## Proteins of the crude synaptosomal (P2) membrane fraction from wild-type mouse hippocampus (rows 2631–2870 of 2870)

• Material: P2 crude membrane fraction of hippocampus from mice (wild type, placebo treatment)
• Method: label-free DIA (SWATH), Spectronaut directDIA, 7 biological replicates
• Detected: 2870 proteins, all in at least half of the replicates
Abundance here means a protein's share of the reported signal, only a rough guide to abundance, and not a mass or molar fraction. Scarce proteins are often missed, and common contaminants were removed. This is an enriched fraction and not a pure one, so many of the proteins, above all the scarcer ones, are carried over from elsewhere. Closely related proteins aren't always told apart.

2631. Afg1l | 19 ppm, annotated in: mitochondrion
2632. Tmed2 | 19 ppm, annotated in: cytoplasmic vesicle membrane and cytoplasmic vesicle
2633. Ddhd2 | 19 ppm, annotated in: cytoplasm and cytosol
2634. Pfkfb2 | 19 ppm
2635. Eif3g | 19 ppm, annotated in: cytoplasm and nucleus
2636. Clpx | 19 ppm, annotated in: mitochondrion
2637. Ilk | 19 ppm, detected in 5 of 7, annotated in: cell junction and focal adhesion
2638. Cryzl2 | 19 ppm, detected in 6 of 7
2639. Acbd5 | 19 ppm, annotated in: peroxisome
2640. Ube2o | 19 ppm, annotated in: cytoplasm and nucleus
2641. Dpp7 | 19 ppm, annotated in: lysosome and cytoplasmic vesicle
2642. Nt5c3a | 19 ppm, annotated in: cytoplasm
2643. Ano10 | 19 ppm, detected in 5 of 7, annotated in: cell membrane
2644. Il1rapl1 | 19 ppm, detected in 6 of 7, annotated in: cell membrane and cytoplasm
2645. E9Q6U4 (Prefoldin subunit 4) | 18 ppm
2646. Pip5k1a | 18 ppm, annotated in: cell membrane and cytoplasm
2647. Plxnb2 | 18 ppm, annotated in: cell membrane
2648. Serinc1 | 18 ppm, detected in 5 of 7, annotated in: endoplasmic reticulum
2649. Fsip2 | 18 ppm
2650. Kcnj10 | 18 ppm, detected in 6 of 7, annotated in: membrane and basolateral cell membrane
2651. Ipo9 | 18 ppm, annotated in: cytoplasm and nucleus
2652. Pdpk1 | 18 ppm, annotated in: cytoplasm and nucleus
2653. Fnbp1 | 18 ppm, annotated in: cytoplasm and cytoskeleton
2654. Trappc9 | 18 ppm, annotated in: Golgi and endoplasmic reticulum
2655. Matn4 | 18 ppm, detected in 6 of 7, annotated in: secreted
2656. Eefsec | 18 ppm, detected in 6 of 7, annotated in: cytoplasm and nucleus
2657. Ankrd29 | 18 ppm, detected in 5 of 7
2658. Reps1 | 18 ppm, annotated in: membrane and clathrin-coated pit
2659. Arfgef2 | 18 ppm, detected in 5 of 7, annotated in: cytoplasm and membrane
2660. Plekha5 | 18 ppm, detected in 6 of 7
2661. Dip2a | 18 ppm, annotated in: cell membrane and mitochondrion
2662. Eif2s2 | 18 ppm, annotated in: cytoplasm and cytosol
2663. Tnfaip8l3 | 18 ppm, annotated in: cytoplasm and cell membrane
2664. Cep170b | 18 ppm, detected in 6 of 7, annotated in: cytoplasm and cytoskeleton
2665. Ntrk2 | 18 ppm, detected in 6 of 7, annotated in: cell membrane and endosome membrane
2666. Pcdh7 | 18 ppm
2667. Ubxn6 | 18 ppm, detected in 6 of 7, annotated in: cytoplasm and cytosol
2668. Drg1 | 18 ppm, annotated in: nucleus and cytoplasm
2669. Grk6 | 18 ppm, annotated in: membrane
2670. Camsap2 | 17 ppm, detected in 6 of 7, annotated in: cytoplasm and cytoskeleton
2671. Tubgcp2 | 17 ppm, annotated in: cytoplasm and cytoskeleton
2672. Dnajb14 | 17 ppm, annotated in: endoplasmic reticulum and nucleus
2673. Tmcc2 | 17 ppm, detected in 6 of 7, annotated in: endoplasmic reticulum
2674. Pfdn5 | 17 ppm, detected in 6 of 7, annotated in: nucleus
2675. Scyl2 | 17 ppm, annotated in: cytoplasmic vesicle and clathrin-coated vesicle
2676. Cpne3 | 17 ppm, detected in 5 of 7, annotated in: nucleus and cytoplasm
2677. Flad1 | 17 ppm, annotated in: cytoplasm
2678. Tmod1 | 17 ppm, annotated in: cytoplasm and cytoskeleton
2679. Dgkh | 17 ppm, detected in 6 of 7, annotated in: cytoplasm and cell membrane
2680. Nit1 | 17 ppm, detected in 4 of 7, annotated in: mitochondrion and cytoplasm
2681. Katnb1 | 17 ppm, annotated in: cytoplasm and cytoskeleton
2682. Ttc39c | 17 ppm
2683. Mon2 | 17 ppm, detected in 6 of 7, annotated in: early endosome membrane
2684. Ndufab1 | 17 ppm, detected in 5 of 7, annotated in: mitochondrion
2685. Efl1 | 17 ppm
2686. Edf1 | 17 ppm, annotated in: cytoplasm and nucleus
2687. P33monox | 17 ppm, annotated in: cytoplasm
2688. Mdga1 | 17 ppm, annotated in: cell membrane
2689. Coro2a | 17 ppm, detected in 5 of 7
2690. Wdr45b | 17 ppm, detected in 5 of 7, annotated in: preautophagosomal structure and lysosome
2691. Pnpt1 | 17 ppm, detected in 5 of 7, annotated in: cytoplasm and mitochondrion
2692. Pde10a | 17 ppm, annotated in: cytoplasm and cytosol
2693. Srgap2 | 17 ppm, annotated in: cell membrane and cell projection
2694. Zer1 | 17 ppm
2695. Phpt1 | 16 ppm, detected in 5 of 7, annotated in: cytoplasm
2696. Dcun1d3 | 16 ppm, detected in 5 of 7, annotated in: cell membrane and cytoplasm
2697. Plxna2 | 16 ppm, detected in 5 of 7, annotated in: cell membrane
2698. Golga7 | 16 ppm, annotated in: Golgi
2699. Ccdc6 | 16 ppm, annotated in: cytoplasm and cytoskeleton
2700. Slc7a8 | 16 ppm, annotated in: cell membrane and basolateral cell membrane
2701. Tnfrsf21 | 16 ppm, annotated in: cell membrane
2702. Cdc42bpa | 16 ppm, detected in 6 of 7, annotated in: cytoplasm and cell projection
2703. E9PXE1 (Guanine nucleotide exchange factor DBS) | 16 ppm, detected in 6 of 7
2704. Cit | 16 ppm, annotated in: cytoplasm
2705. Tcp11l1 | 16 ppm
2706. Itch | 16 ppm, detected in 5 of 7, annotated in: cell membrane and cytoplasm
2707. Nt5c3b | 16 ppm, annotated in: cytoplasm
2708. Magi1 | 16 ppm, annotated in: cytoplasm and cell membrane
2709. Idi1 | 16 ppm, annotated in: peroxisome
2710. Lrrc40 | 16 ppm, detected in 6 of 7
2711. Vwa8 | 16 ppm, annotated in: mitochondrion
2712. Rasal2 | 15 ppm
2713. Sars2 | 15 ppm, detected in 6 of 7, annotated in: mitochondrion
2714. Ccdc51 | 15 ppm, annotated in: mitochondrion
2715. Rps15 | 15 ppm, detected in 5 of 7, annotated in: cytoplasm
2716. Vps33a | 15 ppm, detected in 6 of 7, annotated in: cytoplasmic vesicle and late endosome membrane
2717. Armt1 | 15 ppm, detected in 6 of 7
2718. Cnnm2 | 15 ppm, annotated in: cell membrane
2719. Cpm | 15 ppm, annotated in: cell membrane
2720. Bltp3b | 15 ppm, detected in 5 of 7, annotated in: cytoplasm and cytosol
2721. Sptbn2 | 15 ppm
2722. Rab8a | 15 ppm, annotated in: cell membrane and Golgi
2723. Prom1 | 15 ppm, detected in 5 of 7, annotated in: apical cell membrane and cell projection
2724. Gprin3 | 15 ppm, detected in 5 of 7
2725. RO60 | 15 ppm, detected in 6 of 7, annotated in: cytoplasm
2726. Kif5a | 15 ppm, detected in 5 of 7, annotated in: cytoplasm and perinuclear region
2727. Timm8b | 15 ppm, detected in 5 of 7, annotated in: mitochondrion
2728. Galnt17 | 15 ppm, detected in 5 of 7, annotated in: Golgi
2729. B4galnt1 | 15 ppm, detected in 4 of 7, annotated in: Golgi
2730. Klhl22 | 15 ppm, detected in 5 of 7, annotated in: cytoplasm and cytosol
2731. Myo18a | 14 ppm, annotated in: Golgi and cytoplasm
2732. Eif3m | 14 ppm, annotated in: cytoplasm
2733. Gcat | 14 ppm, annotated in: mitochondrion and nucleus
2734. Vps41 | 14 ppm, annotated in: endosome membrane and late endosome membrane
2735. Snx16 | 14 ppm, annotated in: early endosome membrane and late endosome membrane
2736. Adcy3 | 14 ppm, annotated in: cell membrane and cell projection
2737. H3BKL6 (cTAGE family member 5) | 14 ppm, detected in 5 of 7
2738. Ppm1l | 14 ppm, detected in 4 of 7, annotated in: membrane
2739. Sdf4 | 14 ppm, detected in 6 of 7, annotated in: Golgi
2740. Arhgef9 | 14 ppm, annotated in: cytoplasm and postsynaptic density
2741. Serpinb9 | 14 ppm
2742. Psmg1 | 14 ppm, annotated in: cytoplasm and endoplasmic reticulum
2743. Snx5 | 14 ppm, detected in 4 of 7, annotated in: endosome and early endosome
2744. Nbea | 14 ppm, annotated in: membrane and endomembrane system
2745. Osbpl6 | 14 ppm, annotated in: nucleus and cytoplasm
2746. Lpcat1 | 14 ppm, detected in 6 of 7, annotated in: endoplasmic reticulum and Golgi
2747. Akt3 | 14 ppm, detected in 6 of 7, annotated in: nucleus and cytoplasm
2748. Tusc2 | 14 ppm
2749. Plcd1 | 14 ppm
2750. Crhbp | 14 ppm, detected in 5 of 7, annotated in: secreted
2751. Slc25a24 | 14 ppm, annotated in: mitochondrion
2752. Mrpl14 | 14 ppm, annotated in: mitochondrion
2753. Fbh1 | 14 ppm, detected in 6 of 7, annotated in: nucleus and chromosome
2754. Nat8l | 14 ppm, detected in 5 of 7, annotated in: cytoplasm and microsome membrane
2755. Npm1 | 14 ppm, annotated in: nucleus and nucleolus
2756. Yif1b | 14 ppm, annotated in: endoplasmic reticulum and Golgi
2757. Tln2 | 14 ppm, annotated in: cytoplasm and cell junction
2758. Plcb3 | 14 ppm, detected in 6 of 7, annotated in: cytoplasm and membrane
2759. Comt | 14 ppm, detected in 6 of 7, annotated in: cytoplasm and cell membrane
2760. Mrpl49 | 14 ppm, annotated in: mitochondrion
2761. Sema4b | 13 ppm, detected in 6 of 7, annotated in: membrane
2762. Gid8 | 13 ppm, detected in 6 of 7, annotated in: cytoplasm and nucleus
2763. Snx7 | 13 ppm, detected in 5 of 7, annotated in: early endosome membrane
2764. Ipo4 | 13 ppm, detected in 6 of 7, annotated in: cytoplasm and nucleus
2765. Manf | 13 ppm, detected in 6 of 7, annotated in: secreted and endoplasmic reticulum
2766. Tmem143 | 13 ppm, annotated in: membrane
2767. Timm10 | 13 ppm, detected in 6 of 7, annotated in: mitochondrion
2768. Bola2 | 13 ppm, detected in 5 of 7, annotated in: cytoplasm and nucleus
2769. Stx4 | 13 ppm, annotated in: cell membrane and cell projection
2770. Hip1 | 13 ppm, detected in 5 of 7, annotated in: cytoplasm and nucleus
2771. Ehd4 | 13 ppm, annotated in: early endosome membrane and recycling endosome membrane
2772. Chn1 | 13 ppm, detected in 5 of 7
2773. Otud6b | 13 ppm
2774. Ranbp9 | 13 ppm, detected in 5 of 7, annotated in: cytoplasm and cell membrane
2775. Yjefn3 | 13 ppm, detected in 4 of 7
2776. Vps18 | 13 ppm, detected in 6 of 7, annotated in: late endosome membrane and lysosome
2777. Nrbp1 | 13 ppm, annotated in: cytoplasm and cell cortex
2778. Asns | 13 ppm, detected in 6 of 7
2779. Dnajc10 | 13 ppm, detected in 6 of 7, annotated in: endoplasmic reticulum
2780. Apod | 12 ppm, detected in 5 of 7, annotated in: secreted
2781. Pitpnb | 12 ppm, annotated in: Golgi and endoplasmic reticulum
2782. Wnk2 | 12 ppm, annotated in: cytoplasm and cell membrane
2783. Egfr | 12 ppm, annotated in: cell membrane and endoplasmic reticulum
2784. Gdpd1 | 12 ppm, annotated in: cytoplasm and membrane
2785. Tbc1d9b | 12 ppm, detected in 6 of 7, annotated in: membrane
2786. Arl6 | 12 ppm, detected in 6 of 7, annotated in: cell projection and cilium membrane
2787. Tceal5 | 12 ppm, annotated in: nucleus
2788. Stk11 | 12 ppm, annotated in: nucleus and cytoplasm
2789. Tnpo2 | 12 ppm, annotated in: cytoplasm and nucleus
2790. Pum1 | 12 ppm, annotated in: cytoplasm and p-body
2791. Psme1 | 12 ppm
2792. Pdzd8 | 12 ppm, detected in 6 of 7, annotated in: endoplasmic reticulum
2793. Arhgdib | 12 ppm, detected in 6 of 7, annotated in: cytoplasm and cytosol
2794. Dctn5 | 12 ppm, detected in 6 of 7, annotated in: cytoplasm and cytoskeleton
2795. Hace1 | 12 ppm, detected in 6 of 7, annotated in: Golgi and cytoplasm
2796. Itpr1 | 12 ppm, detected in 6 of 7, annotated in: endoplasmic reticulum and cytoplasmic vesicle
2797. Ncoa7 | 12 ppm, detected in 6 of 7, annotated in: nucleus
2798. Tacc1 | 11 ppm, detected in 5 of 7, annotated in: cytoplasm and nucleus
2799. Mrps34 | 11 ppm, detected in 6 of 7, annotated in: mitochondrion
2800. Arih1 | 11 ppm, detected in 5 of 7, annotated in: cytoplasm and nucleus
2801. Hspbp1 | 11 ppm
2802. Yme1l1 | 11 ppm, annotated in: mitochondrion
2803. A0A087WQT9 (Voltage-dependent L-type calcium channel subunit alpha-1C) | 11 ppm
2804. Wars2 | 11 ppm, detected in 6 of 7, annotated in: mitochondrion
2805. Vamp4 | 11 ppm, annotated in: Golgi
2806. Rusf1 | 11 ppm, detected in 4 of 7, annotated in: membrane
2807. Mast1 | 11 ppm, detected in 6 of 7, annotated in: cell membrane and cytoplasm
2808. Ptpn23 | 11 ppm, detected in 4 of 7, annotated in: nucleus and cytoplasm
2809. Ngly1 | 11 ppm, detected in 6 of 7, annotated in: cytoplasm
2810. Pacsin3 | 11 ppm, detected in 5 of 7, annotated in: cytoplasm and cell membrane
2811. Itgb8 | 11 ppm, detected in 6 of 7, annotated in: cell membrane
2812. Tmem38a | 11 ppm, annotated in: sarcoplasmic reticulum membrane and nucleus
2813. Sardh | 11 ppm, detected in 5 of 7, annotated in: mitochondrion
2814. Rasgrf1 | 11 ppm
2815. Ecpas | 10 ppm, detected in 6 of 7, annotated in: endoplasmic reticulum and endosome
2816. Mrps35 | 10 ppm, annotated in: mitochondrion
2817. Fasn | 10 ppm, annotated in: cytoplasm and melanosome
2818. Usp15 | 10 ppm, detected in 5 of 7, annotated in: cytoplasm and nucleus
2819. Ddi2 | 9.9 ppm, detected in 5 of 7, annotated in: cytoplasm and cytosol
2820. Sos1 | 9.9 ppm, detected in 5 of 7
2821. Scfd2 | 9.8 ppm, detected in 6 of 7
2822. Dkk3 | 9.6 ppm, detected in 6 of 7, annotated in: secreted
2823. Eif4g3 | 9.5 ppm, detected in 6 of 7
2824. Clns1a | 9.5 ppm, detected in 5 of 7, annotated in: cytoplasm and cytosol
2825. Phaf1 | 9.5 ppm, detected in 5 of 7, annotated in: cytoplasm and preautophagosomal structure
2826. Bckdhb | 9.3 ppm, detected in 6 of 7, annotated in: mitochondrion
2827. Eml1 | 9.2 ppm, annotated in: cytoplasm and perinuclear region
2828. Rnf141 | 9.2 ppm, detected in 5 of 7, annotated in: membrane
2829. Rmnd5a | 9.1 ppm, detected in 6 of 7, annotated in: nucleus and nucleoplasm
2830. Kidins220 | 8.9 ppm
2831. Ddc | 8.8 ppm, detected in 5 of 7
2832. Rilpl1 | 8.7 ppm, detected in 4 of 7, annotated in: cytoplasm and cytosol
2833. Lrrc8b | 8.4 ppm, detected in 4 of 7, annotated in: cell membrane and endoplasmic reticulum
2834. Dnajb4 | 8.3 ppm, detected in 5 of 7, annotated in: cytoplasm and cell membrane
2835. Dync1i2 | 8.2 ppm, annotated in: cytoplasm and cytoskeleton
2836. Igbp1 | 8.2 ppm, detected in 5 of 7, annotated in: cytoplasm
2837. Cacna1b | 8.2 ppm, detected in 4 of 7, annotated in: membrane
2838. Dock3 | 8 ppm, detected in 4 of 7, annotated in: cytoplasm
2839. Eif4g1 | 7.8 ppm, detected in 4 of 7, annotated in: cytoplasm and nucleus
2840. Tanc1 | 7.7 ppm, detected in 5 of 7, annotated in: postsynaptic density
2841. Man1b1 | 7.7 ppm, detected in 4 of 7, annotated in: endoplasmic reticulum
2842. Ube3c | 7.5 ppm, detected in 5 of 7
2843. Sybu | 7.5 ppm, detected in 4 of 7, annotated in: Golgi
2844. Tbc1d5 | 7.5 ppm, detected in 5 of 7, annotated in: endosome membrane and cytoplasmic vesicle
2845. Hsbp1 | 7.3 ppm, detected in 4 of 7, annotated in: nucleus
2846. Ampd3 | 7.2 ppm, detected in 5 of 7
2847. Pfdn6 | 7.1 ppm, detected in 4 of 7
2848. Kcnip2 | 7.1 ppm, annotated in: cell membrane
2849. Aspscr1 | 7 ppm, detected in 5 of 7, annotated in: endomembrane system and endoplasmic reticulum
2850. Mars2 | 6.8 ppm, detected in 6 of 7, annotated in: mitochondrion
2851. Mrpl24 | 6.8 ppm, detected in 6 of 7, annotated in: mitochondrion
2852. Tnpo1 | 6.3 ppm, annotated in: cytoplasm and nucleus
2853. Gng4 | 6.3 ppm, detected in 4 of 7, annotated in: cell membrane
2854. Nf2 | 6.1 ppm, detected in 4 of 7, annotated in: cell membrane and cell projection
2855. Tbk1 | 6.1 ppm, detected in 4 of 7, annotated in: cytoplasm
2856. Btbd8 | 6 ppm, detected in 6 of 7, annotated in: cell projection and axon
2857. Pik3ca | 5.9 ppm, detected in 5 of 7
2858. Trio | 5.8 ppm, annotated in: cytoplasm and cell projection
2859. Man2c1 | 5.6 ppm, detected in 6 of 7, annotated in: cytoplasm
2860. Tenm4 | 5.6 ppm, detected in 4 of 7, annotated in: cell membrane and cell projection
2861. Abhd14b | 5.3 ppm, detected in 6 of 7, annotated in: cytoplasm and nucleus
2862. Cnot1 | 5.3 ppm, detected in 5 of 7, annotated in: cytoplasm and p-body
2863. Mrps7 | 5.1 ppm, annotated in: mitochondrion
2864. Golga3 | 5 ppm, detected in 4 of 7, annotated in: cytoplasm and Golgi
2865. Htt | 4.7 ppm, detected in 5 of 7, annotated in: cytoplasm and nucleus
2866. Rell2 | 4.7 ppm, detected in 6 of 7, annotated in: cell membrane
2867. Slit1 | 4.4 ppm, detected in 5 of 7, annotated in: secreted
2868. Slc25a15 | 4.3 ppm, detected in 4 of 7, annotated in: mitochondrion
2869. Sypl1 | 4.2 ppm, detected in 5 of 7, annotated in: cytoplasmic vesicle membrane and melanosome
2870. Frmd4a | 1.6 ppm, detected in 4 of 7